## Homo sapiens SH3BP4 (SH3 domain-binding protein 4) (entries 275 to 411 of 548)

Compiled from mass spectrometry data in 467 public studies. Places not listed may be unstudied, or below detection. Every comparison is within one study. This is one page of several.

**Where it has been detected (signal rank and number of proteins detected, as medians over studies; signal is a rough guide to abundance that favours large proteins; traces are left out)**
* patient-derived tumoroids: #4300 of 6600 (1 study)
* retinal pigment epithelium: #4500 of 7100 (1 study)
* pericytes: #4300 of 6500 (1 study)
* HUVEC-CS cells: #4100 of 5900 (1 study)
* lentoid bodies: #5000 of 8700 (1 study)
* MAST109 cells: #5000 of 8700 (1 study)
* liver metastasis: #4600 of 7000 (1 study)
* HEK293T cells: #5100 of 8500 (5 studies, 3500 to 6400)
* enteroids: #4400 of 6300 (1 study)
* pancreatic cancer cells: #4700 of 7000 (2 studies, 4200 to 5100)
* trophectoderm-like cells: #5200 of 8600 (1 study)
* H441 cells: #4900 of 7700 (2 studies, 4700 to 5200)
* metastatic pancreatic ductal adenocarcinoma tumor: #4700 of 7000 (1 study)
* LS1034 cells: #5100 of 7900 (1 study)
* BE(2)-C cells: #4900 of 7400 (1 study)
* ovarian tumor: #5000 of 7700 (2 studies, 4300 to 5800)
* Caco-2 cells: #5000 of 7400 (1 study)
* colorectal tumor: #5900 of 10000 (1 study)
* prostate cancer cells: #5800 of 9600 (1 study)
* T-ALL cells: #5200 of 7500 (1 study)
* medulloblastoma tumor: #5500 of 8300 (1 study)
* cultured cancer cells: #5800 of 8300 (1 study)

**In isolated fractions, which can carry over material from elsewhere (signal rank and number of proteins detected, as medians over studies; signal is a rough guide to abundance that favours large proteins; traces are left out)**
* trophectoderm stem cells, extracellular vesicles: #180 of 2300 (1 study)
* fibroblasts, organelles: #420 of 6700 (1 study)
* iPSC-derived astrocytes, extracellular vesicles: #360 of 3600 (1 study)
* fibroblasts, organelles (Homo sapiens with Murine respirovirus): #510 of 6700 (1 study)
* IMR-90 cells, insoluble fraction: #540 of 7300 (1 study)
* cardiac progenitor cells, extracellular vesicles: #260 of 1300 (1 study)
* amniotic fluid, extracellular vesicles: #450 of 3400 (1 study)
* HFFF-TERT fibroblasts, cell surface: #350 of 1900 (2 studies, 290 to 410)
* PANC-1 cells, extracellular vesicles: #440 of 2500 (1 study)
* RPE1 cells, chromatin: #600 of 4600 (1 study)
* iPSC-derived astrocytes, extracellular vesicles (Homo sapiens with JC polyomavirus): #540 of 3600 (1 study)
* fibroblasts, nucleus: #750 of 6600 (1 study)
* fibroblasts, nucleus (Homo sapiens with Murine respirovirus): #870 of 6600 (1 study)
* SW480 cells, extracellular vesicles: #480 of 2000 (1 study)
* nasal epithelial cells, mucus: #730 of 4000 (1 study)
* bronchial epithelial cells, mucus: #800 of 4000 (1 study)
* A549 cells, early endosomes (Homo sapiens with Influenza A virus): #1200 of 7400 (1 study)
* MRC-5 cells, membranes: #830 of 2800 (1 study)
* iPSC-derived cardiac fibroblast matrix, decellularized extracellular matrix: #1300 of 5700 (1 study)
* glioblastoma cells, mitochondria-associated membranes: #1600 of 7500 (1 study)
* metastatic melanoma tissue, extracellular vesicles: #1400 of 6000 (1 study)
* NBL-S cells, plasma membrane: #1300 of 4800 (1 study)
* HEK293T cells, extracellular vesicles: #1200 of 4200 (1 study)
* LAPC-4 cells, extracellular vesicles: #1400 of 5600 (1 study)
* foreskin fibroblasts, cytoplasm: #1800 of 5900 (1 study)
* A549 cells, late endosomes (Homo sapiens with Influenza A virus): #2100 of 7200 (1 study)

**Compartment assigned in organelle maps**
* plasma membrane: MRC-5 cells, HFFF2 cells, fibroblasts, U2OS cells, HCC827 cells, NCI-H322 cells, U251 cells, HEK293 cells, CFBE41o- cells

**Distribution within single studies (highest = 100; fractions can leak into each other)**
* central nervous system cancer cell lines 100, kidney cancer cell lines 83, bone cancer cell lines 79, ovary cancer cell lines 76, down to haematopoietic and lymphoid cancer cell lines 17
* SK-BR-3 cells 100, HCC1954 cells 60, HCC1569 cells 36, HCC70 cells 32, down to HCC1187 cells 24
* MDA-MB-157 cells 100, CAL-51 cells 86, HCC38 cells 84, HCC1143 cells 83, down to MCF7 cells 36
* MDA-MB-453 cells 100, MDA-MB-231 cells 81, HCC2157 cells 80, MDA-MB-468 cells 79, down to HCC1937 cells 49
* hepatic stellate cells 100, liver sinusoidal endothelial cells 35
* foreskin fibroblasts 100, embryoid bodies 40, induced pluripotent stem cells 35
* foreskin fibroblasts 100, embryonic stem cells 54, embryoid bodies 52
* foreskin fibroblasts 100, embryoid bodies 65, embryonic stem cells 52
* RPMI-7951 cells 100, SK-MEL-1 cells 77, SH-4 cells 53, G-361 cells 28, down to A375 cells 13
* COG-LL-402h cells 100, KOPN-8 cells 61, RPMI-8402 cells 55, Kasumi-2 cells 48, down to DND-41 cells 4
* SU.86.86 cells 100, KYSE-270 cells 78, COR-L24 cells 51, TT cells 43
* fractions of trophectoderm stem cells: extracellular vesicles 100, nanovesicles 8, whole 3
* CAL-33 cells 100, SK-N-AS cells 78, HEK293T cells 25, Jurkat cells 10
* RPE1 cells 100, U2OS cells 41, HCT116 cells 13, HEK293T cells 8
* SK-MEL-147 cells 100, LPS141 cells 70, BLM cells 44, NCI-H1975 cells 39, down to NCI-H2030 cells 11
* PANC-1 cells 100, MIA PaCa-2 cells 74, HPAC cells 40, Panc 10.05 cells 26, down to SW1990 cells 17
* GAMG cells 100, U2OS cells 40, HepG2 cells 14, RKO cells 11, down to HEK293 cells 1
* GIN8 cells membranes 100, astrocytes membranes 60, GIN28 cells membranes 49, GIN31 cells membranes 19
* SK-OV-3 cells 100, NIH:OVCAR-3 cells 74, ES-2 cells 70, KURAMOCHI cells 68, down to JHOC-5 cells 24
* fractions of MDA-MB-231 cells: small extracellular vesicles 100, motile vesicles 69, blebbisomes 38, large extracellular vesicles 27

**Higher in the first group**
* human A549 cells; NS1 G184R vs NS1 G184 virus (dsRNA-binding mutant, F103/M106 background): quantified only in dsRBD mutant FM G184R (n=6)
* cultured human cells; STM METTL3 inhibitor vs DMSO: 1.3× (n=4)
* human HCCLM3 hepatocellular carcinoma cells; TGFB1 (10 ng/mL, 48 h) vs untreated: 1.7× (n=3)
* extracellular vesicles from human HEK-293T cells; TSPAN2 overexpression vs CD63 overexpression: 2× (n=3)
* human HEK293T cells; DMAC1 knockout vs wild type: 3.6× (n=3)
* human HEK293T cells; NDUFA8 knockout vs wild type: 1.9× (n=3)
* human HEK293T cells; NDUFB3 knockout vs wild type: 1.8× (n=3)
* human HEK293T cells; NDUFB10 knockout vs wild type: 1.6× (n=3)
* human HEK293T cells; ATP5PD knockout vs wild type: 1.7× (n=3)
* human HEK293T cells; MLN4924 vs DMSO in complete medium: 1.7× (n=4)
* human HT-1080 cells; NCGC-6782 (1 µM, 24 h) vs DMSO: 1.7× (n=4)
* human Huh7 cells; 10 µM DUBTAC A1 (48 h) vs DMSO: 1.8× (n=3)
* day-12 induced neurons derived from human H9 embryonic stem cells; ATG12 knockout vs wild type: 1.4× (n=3)
* human induced pluripotent stem cells differentiated into keratinocytes in culture; passage 0 vs day 17 of differentiation: 1.5× (n=5)
* human Ff-I01 iPSCs differentiated into hepatocyte-like cells in 2D culture; day 4 of differentiation vs day 0 iPSCs: 2.2× (n=2)
* human Ff-I01 iPSCs differentiated into hepatocyte-like cells in 2D culture; day 7 of differentiation vs day 0 iPSCs: 1.3× (n=3)
* human JMSU1 bladder cancer cells; erdafitinib-resistant vs parental: 1.6× (n=3)
* human K029A melanoma cells; pitavastatin plus GGPP vs pitavastatin alone, in BRAF-inhibitor resistant cells: 1.6× (n=3)
* conditioned medium of human LX-2 hepatic stellate cell line; TGF-β1 vs untreated: 2.5× (n=4)
* human MCF7 breast cancer cells; long-term estrogen-deprived (LTED) vs parental, both serum-starved and unstimulated: 1.7× (n=3)
* human MDA-MB-435 cells; CPYPP (10 µM, 24 h) vs untreated: 1.7× (n=2)
* human PANC-1 pancreatic cancer cells; RMC-7977 (168 h) vs DMSO: 1.7× (n=3)
* human induced pluripotent stem cell-derived retinal pigment epithelium monolayers; 12 h after enzymatic dissociation vs undissociated monolayer: 1.3× (n=3)
* in vitro differentiated human SGBS adipocytes; 10 µM TBBPA vs DMSO (4 days): 1.7× (n=4)
* in vitro differentiated human SGBS adipocytes; 10 µM TCBPA vs DMSO (4 days): 1.6× (n=4)
* in vitro differentiated human SGBS adipocytes; 10 µM TBBPA vs DMSO (8 days): 2× (n=4)
* in vitro differentiated human SGBS adipocytes; 10 µM TCBPA vs DMSO (8 days): 1.8× (n=4)
* human SH-SY5Y neuroblastoma cells; retinoic acid in 10% FBS for 6 days vs undifferentiated: 2.5× (n=3)
* human SH-SY5Y neuroblastoma cells; retinoic acid in 3% FBS for 6 days vs undifferentiated: 2.3× (n=3)
* human U251 glioblastoma cells under continuous temozolomide treatment; temozolomide for 21 days vs untreated: 1.7× (n=5)
* human VCaP prostate cancer cells after 2 days in hormone-deprived medium; 1 nM R1881 for 28 h vs DMSO: 2.2× (n=3)

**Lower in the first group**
* human 22Rv1 prostate cancer cells vs human RWPE-1 benign prostate epithelial cells; 22Rv1 prostate cancer cells vs benign RWPE-1 cells, both in MEM: 2.7× (n=3)
* primary human brain astrocytes cultured from healthy cortical tissue; HIV-1 and SARS-CoV-2 co-infection vs mock: 1.4× (n=3)
* differentiated epithelial cells of human colon organoids grown in vitro vs stem cells of human colon organoids grown in vitro; differentiated cells vs stem cells: 1.7× (n=3)
* cultured human cells (FamC set); Torin plus ATR inhibitor vs Torin alone: 1.3× (n=4)
* normal human dermal fibroblasts cultured in vitro; conversion into adipocyte-like cells vs non-converted fibroblasts: 6.7× (n=6)
* human neocortex-derived neuroepithelial stem cell cultures; 30 days of differentiation vs undifferentiated stem cells: 5× (n=3)
* human neocortex-derived neuroepithelial stem cell cultures; 60 days of differentiation vs undifferentiated stem cells: 6.9× (n=3)
* human neocortex-derived neuroepithelial stem cell cultures; 90 days of differentiation vs undifferentiated stem cells: 6.8× (n=3)
* human neocortex-derived neuroepithelial stem cell cultures; 120 days of differentiation vs undifferentiated stem cells: 10× (n=2)
* adipocytes differentiated in culture from stromal vascular fraction cells of human subcutaneous adipose tissue; rosiglitazone vs solvent control: 2× (n=7)
* human HFF-1 foreskin fibroblasts; HCMV infection (48 h) vs mock, in ZAP knockout cells: 1.6× (n=4)
* human HFF-1 foreskin fibroblasts; HCMV infection (72 h) vs mock, in ZAP knockout cells: 1.6× (n=4)
* human HFFF-TERT fibroblasts, cell-surface glycoprotein enrichment; vaccinia virus infection (18 h) vs mock: 2.6× (n=2)
* proliferative early-passage human IMR90 lung fibroblasts; Inflachromene (5 days) vs untreated: 1.6× (n=3)
* proliferative early-passage human IMR90 lung fibroblasts; DMAG-17 (3 days) vs untreated: 1.8× (n=3)
* H9 human embryonic stem cells differentiating into induced neurons by NGN2 induction; day 4 vs day 0 of neuronal differentiation: 1.7× (n=2)
* human induced pluripotent stem cells 201B7 vs human dermal fibroblasts HDF1388 in culture; iPSC 201B7 vs parental dermal fibroblasts: 2.1× (n=3)
* small extracellular vesicles from the supernatant of human iPSC-derived astrocytes; JC polyomavirus infection (day 28) vs mock infection: 2.3× (n=4)
* human iPSC-derived cardiomyocytes; day 60 vs day 5 of maturation, wild type: 3.2× (n=3)
* human iPSC-derived cardiomyocytes; day 60 vs day 5 of maturation, cTnC D65A mutant: 9.5× (n=3)
* human induced pluripotent stem cells differentiated into keratinocytes in culture; day 17 of differentiation vs day 0: 1.8× (n=5)
* human KOLF2.1J iPSCs differentiated into neurons in culture; day 7 of neuronal differentiation vs undifferentiated iPSCs: 1.7× (n=5)
* human KOLF2.1J iPSCs differentiated into neurons in culture; day 10 of neuronal differentiation vs undifferentiated iPSCs: 1.7× (n=5)
* human KOLF2.1J iPSCs differentiated into neurons in culture; day 14 of neuronal differentiation vs undifferentiated iPSCs: 2.4× (n=5)
* human KOLF2.1J iPSCs differentiated into neurons in culture; day 21 of neuronal differentiation vs undifferentiated iPSCs: 3.4× (n=5)
* human KOLF2.1J iPSCs differentiated into neurons in culture; day 28 of neuronal differentiation vs undifferentiated iPSCs: 2.9× (n=5)
* human NGN3-inducible iPSC-derived neurons (NGN3m line) differentiated in culture; day 3 vs day 0 of doxycycline-induced NGN3 differentiation: 1.6× (n=3)
* human Ff-I01 iPSCs differentiated into hepatocyte-like cells in 2D culture; day 13 of differentiation vs day 0 iPSCs: 1.4× (n=3)
* human Ff-I01 iPSCs differentiated into hepatocyte-like cells in 2D culture; day 17 of differentiation vs day 0 iPSCs: 2.2× (n=2)
* human Ff-I01 iPSCs differentiated into hepatocyte-like cells in 2D culture; day 21 of differentiation vs day 0 iPSCs: 1.8× (n=3)
* human jejunal enteroids derived from adult stem cells; apical-out suspension culture vs Matrigel culture, both in differentiation medium for 6 days: 11× (n=4)
* human K029A melanoma cells; pitavastatin (24 h) vs DMSO, in BRAF-inhibitor resistant cells: 1.4× (n=3)
* human K029A melanoma cells; chronic BRAF-inhibitor resistant vs parental, both DMSO-treated: 4.9× (n=3)
* chronically BRAF-inhibitor adapted human K029A melanoma cells; pitavastatin (24 h) vs DMSO, in LacZ-expressing cells: 1.8× (n=3)
* immortalized human KM155C25 skeletal muscle satellite cells; differentiation day 1 (24 h) vs proliferating myoblasts (day -1): 1.5× (n=3)
* immortalized human KM155C25 skeletal muscle satellite cells; differentiation day 2 (48 h) vs proliferating myoblasts (day -1): 2× (n=3)
* immortalized human KM155C25 skeletal muscle satellite cells; differentiation day 3 (72 h) vs proliferating myoblasts (day -1): 2.1× (n=3)